## Vitis vinifera VIT_15s0048g00350, 3-phosphoshikimate 1-carboxyvinyltransferase [D0VBC7]

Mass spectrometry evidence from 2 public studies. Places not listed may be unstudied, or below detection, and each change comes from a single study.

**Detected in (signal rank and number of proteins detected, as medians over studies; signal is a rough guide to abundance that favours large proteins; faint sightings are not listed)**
* berry mesocarp — rank 590 of 1400 (1 study)
* leaf (Vitis vinifera with Grapevine red blotch virus) — rank 920 of 3000 (1 study)
* leaf — rank 1100 of 2900 (1 study)
* young leaf (Vitis vinifera with Grapevine red blotch virus) — rank 1100 of 2400 (1 study)
* young leaf — rank 1100 of 2400 (1 study)
* leaf petiole (Vitis vinifera with Grapevine red blotch virus) — rank 1700 of 4000 (1 study)
* leaf petiole — rank 2400 of 3900 (1 study)

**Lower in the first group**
* veraison vs pre-veraison — berry mesocarp of Niagara Rosada grapevine — 5.9x (n=3)
* post-veraison vs pre-veraison — berry mesocarp of Niagara Rosada grapevine — 8.1x (n=3)